## XP_017268717.1 (polyadenylate-binding protein 1), Kryptolebias marmoratus

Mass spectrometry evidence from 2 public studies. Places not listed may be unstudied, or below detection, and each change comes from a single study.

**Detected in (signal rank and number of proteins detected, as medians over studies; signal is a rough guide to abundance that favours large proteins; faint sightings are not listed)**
liver [#130 of 800 (1 study)]
forebrain [#160 of 1200 (1 study)]
brain [#270 of 810 (1 study)]